== Protein composition of mouse skeletal muscle from wild-type and dysferlin-deficient knock-in mice (rows 1–217 of 1955) ==

Skeletal muscle was collected from wild-type mice and from knock-in mice carrying a five-nucleotide deletion in Dysf that mirrors a variant found in limb-girdle muscular dystrophy type R2. Dysferlin is a membrane protein that helps reseal the muscle cell membrane after injury, and its loss causes progressive muscle degeneration with inflammation and tissue remodeling. The muscle proteins were measured together across both genotypes by label-free mass spectrometry to give an overall picture of what this tissue contains.

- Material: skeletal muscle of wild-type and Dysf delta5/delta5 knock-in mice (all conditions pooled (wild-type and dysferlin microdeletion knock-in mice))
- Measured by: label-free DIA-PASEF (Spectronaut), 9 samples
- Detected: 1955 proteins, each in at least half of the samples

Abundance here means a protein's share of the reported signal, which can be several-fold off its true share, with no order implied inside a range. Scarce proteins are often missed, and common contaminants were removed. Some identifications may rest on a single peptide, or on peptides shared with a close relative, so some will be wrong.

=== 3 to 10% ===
- Atp2a1 [Q8R429]
- Ckm [P07310]
- Myh4 [Q5SX39]

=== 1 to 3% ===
- Acta1 [P68134]
- Aldoa [P05064]
- Eno3 [P21550]
- Gapdh [P16858]
- Ldha [P06151]
- Mybpc2 [Q5XKE0]
- Myh2 [G3UW82]
- Myh7 [Q91Z83]
- Myh8 [P13542]
- Pkm [P52480]
- Pygm [Q9WUB3]
- Slc25a4 [P48962]
- Slc25a5 [P51881]
- Tnnt3 [Q9QZ47]
- Tpm2 [P58774]

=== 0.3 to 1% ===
- Aco2 [Q99KI0]
- Actn1 [Q7TPR4]
- Actn3 [O88990]
- Alb [P07724]
- Atp5f1a [Q03265]
- Atp5f1b [P56480]
- Ca3 [P16015]
- Casq1 [O09165]
- Eno2 [P17183]
- H2bc7/H2bc3/H2bc12/… [P10853]
- Mdh2 [P08249]
- Myh1 [Q5SX40]
- Myh3 [P13541]
- Myl1 [P05977]
- Pfkm [P47857]
- Pgk1 [P09411]
- Pvalb [P32848]
- Tnni2 [P13412]
- Tpm1 [P58771]
- Tpm3 [P21107]
- Ttn [A2ASS6]

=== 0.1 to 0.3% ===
- Actb [P60710]
- Actbl2 [Q8BFZ3]
- Actn2 [Q9JI91]
- Ak1 [Q9R0Y5]
- Asph [Q8BSY0]
- Cdh24 [Q6PFX6]
- Ckmt2 [Q6P8J7]
- Cs [Q9CZU6]
- Eef1a1 [P10126]
- Eef1g [Q9D8N0]
- Fabp3 [P11404]
- Fabp4 [P04117]
- Flnc [Q8VHX6]
- Got2 [P05202]
- Gpd1 [P13707]
- Gpi [P06745]
- Gtpbp3 [Q923K4]
- H1-2 [P15864]
- H2ac4/H2ac6/H2ac7/… [C0HKE1]
- Hadhb [Q99JY0]
- Hba [P01942]
- Hbb-b1 [P02088]
- Hsp90ab1 [P11499]
- Hspa8 [P63017]
- Ldb3 [Q9JKS4]
- Mdh1 [P14152]
- Mtcl2 [E1U8D0]
- Myom1 [Q62234]
- Myoz1 [Q9JK37]
- Pfkl [P12382]
- Pgam2 [O70250]
- Pgm1 [Q9D0F9]
- Slc25a3 [Q8VEM8]
- Srl [Q7TQ48]
- Sucla2 [Q9Z2I9]
- Tmem38a [Q3TMP8]
- Tpi1 [P17751]
- Tuba1b [P05213]
- Ubb/Ubc/Rps27a/… [P0CG49]
- Uqcrc2 [Q9DB77]
- Vdac1 [Q60932]
- Vdac2 [Q60930]
- Vdac3 [Q60931]

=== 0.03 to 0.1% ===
- Acadl [P51174]
- Acadm [P45952]
- Acadvl [P50544]
- Acat1 [Q8QZT1]
- Acsl1 [P41216]
- Acta2 [P62737]
- Adss1 [P28650]
- Ampd1 [Q3V1D3]
- Anpep [P97449]
- Anxa2 [P07356]
- Anxa6 [P14824]
- Asb6 [Q91ZU1]
- Atp1a3 [Q6PIC6]
- Atp5f1c [Q91VR2]
- Cacna1s [Q02789]
- Capza2 [P47754]
- Capzb [P47757]
- Cd36 [Q08857]
- Col1a1 [P11087]
- Col1a2 [Q01149]
- Col6a2 [Q02788]
- Cox4i1 [P19783]
- Cycs [P62897]
- Dcn [P28654]
- Decr1 [Q9CQ62]
- Des [P31001]
- Dlat [Q8BMF4]
- Dld [O08749]
- Eef1a2 [P62631]
- Eef2 [P58252]
- Eftud2 [O08810]
- Eno1 [P17182]
- Etfa [Q99LC5]
- Etfb [Q9DCW4]
- Exoc4 [O35382]
- Fh [P97807]
- Fhl1 [P97447]
- Fndc3b [Q6NWW9]
- Got1 [P05201]
- Gys1 [Q9Z1E4]
- H1-0 [P10922]
- H1-1 [P43275]
- H1-4 [P43274]
- H3-5/H3c1/H3c2/… [P02301]
- H4c1 [P62806]
- Hadha [Q8BMS1]
- Hhatl [Q9D1G3]
- Hsp90b1 [P08113]
- Hspa5 [P20029]
- Hspa9 [P38647]
- Idh3a [Q9D6R2]
- Ighg2b [P01867]
- Klhl41 [A2AUC9]
- Ldhb [P16125]
- Lgals1 [P16045]
- Lmna [P48678]
- Mpz [P27573]
- Mtco2 [P00405]
- Mybph [P70402]
- Myh7b [A2AQP0]
- Myot [Q9JIF9]
- Ndufa10 [Q99LC3]
- Ndufs1 [Q91VD9]
- Obscn [A2AAJ9]
- Ogdh [Q60597]
- Oxct1 [Q9D0K2]
- Park7 [Q99LX0]
- Pdha1 [P35486]
- Pdhb [Q9D051]
- Pdlim5 [Q8CI51]
- Pdlim7 [Q3TJD7]
- Plec [Q9QXS1]
- Pmp2 [P24526]
- Ppia [P17742]
- Prdx1 [P35700]
- Prdx2 [Q61171]
- Pygl [Q9ET01]
- Rab8a [P55258]
- Rpl10 [Q6ZWV3]
- Rpl18a [P62717]
- Rps8 [P62242]
- Rps9 [Q6ZWN5]
- Rtn2 [O70622]
- Ryr1 [E9PZQ0]
- Sdha [Q8K2B3]
- Serpina1b [P22599]
- Slc25a12 [Q8BH59]
- Smyd1 [P97443]
- Sypl2 [O89104]
- Tecr [Q9CY27]
- Tf [Q921I1]
- Tns2 [Q8CGB6]
- Trdn [E9Q9K5]
- Trim72 [Q1XH17]
- Tuba4a [P68368]
- Tubb4b [P68372]
- Tubb5 [P99024]
- Tufm [Q8BFR5]
- Txn [P10639]
- Ugp2 [Q91ZJ5]
- Uqcrc1 [Q9CZ13]
- Uqcrfs1 [Q9CR68]
- Vcp [Q01853]
- Vim [P20152]
- Xxylt1 [Q3U4G3]

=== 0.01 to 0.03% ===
- Acaa2 [Q8BWT1]
- Aldh6a1 [Q9EQ20]
- Aoc3 [O70423]
- Atp5mg [Q9CPQ8]
- Cacna2d1 [O08532]
- Calm1/Calm2/Calm3 [P0DP26]
- Ces1d [Q8VCT4]
- Ctsd [P18242]
- Cyc1 [Q9D0M3]
- Flna [Q8BTM8]
- Gyg1 [Q9R062]
- Hspd1 [P63038]
- Idh3g [P70404]
- Immt [Q8CAQ8]
- Ivd [Q9JHI5]
- Ndrg2 [Q9QYG0]
- Ndufa4 [Q62425]
- Nebl [Q9DC07]
- Nexn [Q7TPW1]
- Nrif1 [Q923B3]
- Pebp1 [P70296]
- Plin4 [O88492]
- Pnisr [A2AJT4]
- Prdx3 [P20108]
- Ran [P62827]
- Rps3a [P97351]
- Rps6 [P62754]
- Serpinb6 [Q60854]
- Suclg1 [Q9WUM5]
- Vapb [Q9QY76]

The most abundant proteins are those of a fast-twitch, glycolytic muscle: fast myosins (Myh4, Myh2, Myh1), the SERCA1 calcium pump, parvalbumin, creatine kinase and glycolytic enzymes such as aldolase A, GAPDH, beta-enolase and pyruvate kinase. Embryonic and neonatal myosins (Myh3, Myh8) are also prominent, which fits muscle regeneration in the dystrophic animals that make up part of the pool. Albumin and hemoglobin come from blood in the tissue.